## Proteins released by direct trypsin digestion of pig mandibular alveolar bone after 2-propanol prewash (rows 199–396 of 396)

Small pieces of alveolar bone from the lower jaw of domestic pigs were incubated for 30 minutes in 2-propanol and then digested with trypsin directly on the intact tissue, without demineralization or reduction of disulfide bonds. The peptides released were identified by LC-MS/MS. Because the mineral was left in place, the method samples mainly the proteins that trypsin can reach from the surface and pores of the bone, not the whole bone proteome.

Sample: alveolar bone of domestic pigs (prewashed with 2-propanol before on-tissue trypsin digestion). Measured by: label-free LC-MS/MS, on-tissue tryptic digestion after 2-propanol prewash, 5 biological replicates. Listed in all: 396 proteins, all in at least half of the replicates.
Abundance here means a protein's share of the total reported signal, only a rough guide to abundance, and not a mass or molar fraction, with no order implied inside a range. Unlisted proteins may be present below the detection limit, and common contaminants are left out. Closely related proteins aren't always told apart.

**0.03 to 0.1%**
Gene or accession	Name
AKR1A1	Aldo-keto reductase family 1 member A1
ATP6V1G2	V-type proton ATPase subunit G 2
CALR	Calreticulin
CFB	Complement factor B
CKB	Creatine kinase B-type
DDOST	Dolichyl-diphosphooligosaccharide--protein glycosyltransferase 48 kDa subunit
F2	Prothrombin
GANAB	Neutral alpha-glucosidase AB
GLUD1	Glutamate dehydrogenase 1, mitochondrial
HSPB1	Heat shock protein beta-1
MYH2	Myosin-2
NP_001014971.1	collagen alpha-1(V) chain precursor
NP_001041537.1	ADP-ribosylation factor 4
NP_001072131.1	protein DJ-1
NP_001121964.1	cellular retinoic acid-binding protein 1
NP_001127826.1	actin-related protein 2
NP_001139772.1	fascin
NP_001157479.1	isocitrate dehydrogenase
NP_001163988.1	actin, alpha cardiac muscle 1
NP_001163991.1	T-complex protein 1 subunit beta
NP_001177104.1	enoyl-CoA hydratase, mitochondrial
NP_001177168.1	actin-related protein 2/3 complex subunit 2
NP_001230356.1	T-complex protein 1 subunit alpha
NP_001231082.1	malate dehydrogenase, mitochondrial
NP_001231109.1	T-complex protein 1 subunit gamma
NP_001231712.1	pentraxin-related protein PTX3 precursor
RPL14	Large ribosomal subunit protein eL14
RPL3	Large ribosomal subunit protein uL3
RPL32	Large ribosomal subunit protein eL32
RPN2	Dolichyl-diphosphooligosaccharide--protein glycosyltransferase subunit 2
RPS15	Small ribosomal subunit protein uS19
TMSB10	Thymosin beta-10
TPI1	Triosephosphate isomerase
XP_001926622.4	mitochondrial 10-formyltetrahydrofolate dehydrogenase
XP_003124829.1	osteomodulin
XP_003125211.1	calmodulin
XP_003126145.1	peptidyl-prolyl cis-trans isomerase FKBP11
XP_003126410.2	cullin-associated NEDD8-dissociated protein 1
XP_003131576.3	importin subunit beta-1
XP_003355965.1	flavin reductase (NADPH)
XP_003357724.1	cysteine and glycine-rich protein 1
XP_003359182.2	transmembrane protein 119
XP_003483583.1	phosphoglycerate mutase 1
XP_005653913.2	septin-9
XP_005654304.1	prostacyclin synthase isoform X1
XP_005662840.1	40S ribosomal protein S7
XP_005666843.1	septin-11 isoform X8
XP_005667428.1	transgelin isoform X2
XP_005673018.1	14-3-3 protein beta/alpha
XP_005674066.1	translocon-associated protein subunit delta isoform X2
XP_013833856.2	serpin A3-5
XP_013834051.1	60S ribosomal protein L9 isoform X1
XP_013854004.1	EH domain-containing protein 2
XP_020919438.1	ATP-dependent RNA helicase A isoform X1
XP_020921390.1	BTB/POZ domain-containing protein KCTD12
XP_020921798.1	rho GDP-dissociation inhibitor 1 isoform X2
XP_020921804.1	AP-2 complex subunit beta isoform X2
XP_020922642.1	polymerase I and transcript release factor
XP_020922719.1	LIM and SH3 domain protein 1 isoform X1
XP_020922751.1	coatomer subunit zeta-2
XP_020925097.1	ras-related protein Rab-7a isoform X3
XP_020928360.1	GTP-binding nuclear protein Ran
XP_020930257.1	septin-2 isoform X2
XP_020930619.1	nucleolin isoform X2
XP_020931625.1	unconventional myosin-Ib isoform X6
XP_020934043.1	core histone macro-H2A.1 isoform X4
XP_020934317.1	histone H2A.V
XP_020935071.1	RNA-binding motif protein, X chromosome isoform X1
XP_020935185.1	four and a half LIM domains protein 1 isoform X5
XP_020938403.1	glutathione S-transferase P-like isoform X3
XP_020938805.1	tenascin isoform X8
XP_020940687.1	40S ribosomal protein S14
XP_020942956.1	macrophage-capping protein
XP_020943972.1	band 4.1-like protein 2 isoform X23
XP_020945342.1	heterogeneous nuclear ribonucleoprotein Q isoform X3
XP_020951556.1	splicing factor, proline- and glutamine-rich isoform X1
XP_020952569.1	prolyl 3-hydroxylase 1 isoform X2
XP_020952596.1	ubiquitin-like protein FUBI
XP_020953345.1	alkaline phosphatase, tissue-nonspecific isozyme isoform X2
XP_020953511.1	60S ribosomal protein L10a isoform X1
XP_020953924.1	heterogeneous nuclear ribonucleoproteins C1/C2 isoform X4
XP_020955330.1	serpin A3-8
XP_020955529.1	protein ERGIC-53
XP_020957543.1	heterogeneous nuclear ribonucleoprotein D0 isoform X3

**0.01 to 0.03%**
Id	Name
ACP5	Tartrate-resistant acid phosphatase type 5
ARL6IP5	PRA1 family protein 3
ATP5PO	ATP synthase peripheral stalk subunit OSCP, mitochondrial
ATP6V1A	V-type proton ATPase catalytic subunit A
CAPZA1	F-actin-capping protein subunit alpha-1
CAPZB	F-actin-capping protein subunit beta
CKM	Creatine kinase M-type
CS	Citrate synthase, mitochondrial
CTSB	Cathepsin B
HADHA	Trifunctional enzyme subunit alpha, mitochondrial
HSPA1B	Heat shock 70 kDa protein 1B
IDH3A	Isocitrate dehydrogenase [NAD] subunit alpha, mitochondrial
MT-CO2	Cytochrome c oxidase subunit 2
NME2	Nucleoside diphosphate kinase B
NP_001032810.1	cathepsin D precursor
NP_001093400.1	fatty acid synthase
NP_001103415.1	cadherin-13 precursor
NP_001106165.1	heterogeneous nuclear ribonucleoprotein A/B
NP_001172096.1	signal sequence receptor, alpha
NP_001177161.2	2,4-dienoyl-CoA reductase, mitochondrial
NP_001230202.1	ras-related protein Rab-6A
NP_001231332.1	electron transfer flavoprotein subunit alpha, mitochondrial
NP_001231935.1	protein YIF1B
NP_998952.1	alpha-1-antichymotrypsin 2 precursor
NP_999459.1	tropomodulin-3
PRDX6	Peroxiredoxin-6
RAB14	Ras-related protein Rab-14
RNH1	Ribonuclease inhibitor
SAR1A/SAR1B	Small COPII coat GTPase SAR1A
SPCS1	Signal peptidase complex subunit 1
TPT1	Translationally-controlled tumor protein
VTN	Vitronectin
XP_001926739.2	ras-related protein Rab-2A
XP_001927584.1	coatomer subunit zeta-1 isoform X2
XP_001927782.1	polyadenylate-binding protein 1
XP_001928233.2	tubulin alpha-1D chain
XP_001928879.1	serpin A3-6
XP_003123584.1	coatomer subunit epsilon
XP_003124036.3	catenin alpha-1
XP_003124563.3	elongation factor Tu, mitochondrial
XP_003124603.3	cytochrome b-c1 complex subunit 2, mitochondrial
XP_003127605.2	6-phosphogluconate dehydrogenase, decarboxylating
XP_003128181.1	40S ribosomal protein S5
XP_003131820.1	60S ribosomal protein L23a
XP_003132451.1	histone H1x
XP_003132938.1	phosphatidylethanolamine-binding protein 1 isoform X1
XP_003133314.1	aspartate--tRNA ligase, cytoplasmic isoform X1
XP_003134854.3	glycine--tRNA ligase
XP_003353842.1	stress-induced-phosphoprotein 1
XP_003354007.2	calponin-2
XP_003355292.1	ATP synthase F(0) complex subunit B1, mitochondrial
XP_003358947.2	T-complex protein 1 subunit theta
XP_003359292.1	40S ribosomal protein S24 isoform X5
XP_003360037.3	protein-glutamine gamma-glutamyltransferase 2
XP_003481579.1	hsc70-interacting protein
XP_003483427.1	V-type proton ATPase subunit B, brain isoform
XP_003484266.1	vesicle-trafficking protein SEC22b
XP_005656706.1	prolargin
XP_005657073.1	unconventional myosin-Ic isoform X6
XP_005657622.1	peptidyl-prolyl cis-trans isomerase FKBP7 isoform X2
XP_005662075.1	T-complex protein 1 subunit zeta
XP_005663276.2	spectrin alpha chain, erythrocytic 1
XP_005663466.1	interleukin enhancer-binding factor 2
XP_005666819.2	general vesicular transport factor p115
XP_005668474.1	plastin-2
XP_005668813.2	band 3 anion transport protein isoform X1
XP_005671982.1	lupus La protein
XP_005672590.1	microtubule-associated protein 1B isoform X2
XP_013843758.1	proliferation-associated protein 2G4 isoform X1
XP_013847913.2	ezrin
XP_013849639.1	atlastin-3 isoform X2
XP_013851035.1	RNA-binding protein FUS isoform X1
XP_013852024.1	cytochrome c oxidase subunit 6C isoform X1
XP_020919974.1	bifunctional glutamate/proline--tRNA ligase isoform X2
XP_020922076.1	pyrroline-5-carboxylate reductase 1, mitochondrial isoform X3
XP_020923930.1	inter-alpha-trypsin inhibitor heavy chain H3 isoform X7
XP_020924205.1	guanine nucleotide-binding protein G(i) subunit alpha-2 isoform X1
XP_020924979.1	protein SEC13 homolog
XP_020929649.1	angiotensinogen
XP_020932993.1	microtubule-associated protein RP/EB family member 1 isoform X1
XP_020934289.1	septin-7 isoform X6
XP_020939646.1	far upstream element-binding protein 2 isoform X2
XP_020941824.1	myosin-11
XP_020943481.1	ATP-dependent RNA helicase DDX1
XP_020946741.1	nucleosome assembly protein 1-like 1 isoform X2
XP_020946851.1	poly(rC)-binding protein 2 isoform X35
XP_020947146.1	probable ATP-dependent RNA helicase DDX17, partial
XP_020947226.1	transmembrane protein 263
XP_020950008.1	heterogeneous nuclear ribonucleoprotein L
XP_020950538.1	40S ribosomal protein S9
XP_020950674.1	60S ribosomal protein L28 isoform X1
XP_020951173.1	heterogeneous nuclear ribonucleoprotein R isoform X2
XP_020953005.1	transcription intermediary factor 1-beta isoform X3
XP_020953293.1	heterochromatin protein 1-binding protein 3 isoform X2
XP_020957749.1	phosphatidylinositol-binding clathrin assembly protein isoform X22
XP_020957796.1	fermitin family homolog 2 isoform X6

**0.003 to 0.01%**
Gene or accession	Name
MYH7	Myosin-7
NP_001230423.1	UPF0568 protein C14orf166 homolog
NP_001230525.1	KH domain-containing, RNA-binding, signal transduction-associated protein 1
NP_001230725.1	NADH dehydrogenase [ubiquinone] iron-sulfur protein 3, mitochondrial
NP_001335901.1	trifunctional enzyme subunit beta, mitochondrial
XP_001925819.3	ubiquitin carboxyl-terminal hydrolase 5 isoform X3
XP_001928912.1	alpha-centractin
XP_003357187.1	protein kinase C delta-binding protein
XP_005660979.1	26S protease regulatory subunit 6A isoform X2
XP_005674061.1	B-cell receptor-associated protein 31 isoform X2
XP_020921753.1	ATP synthase subunit d, mitochondrial isoform X2
XP_020925236.1	plastin-1
XP_020926787.1	surfeit locus protein 4
XP_020940365.1	protein PRRC1
XP_020940518.1	matrin-3 isoform X4
XP_020942946.1	MICOS complex subunit MIC60 isoform X7
XP_020951665.1	adenylyl cyclase-associated protein 1 isoform X3

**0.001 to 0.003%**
Gene or accession	Name
NP_001233132.1	ATP-dependent RNA helicase DDX3X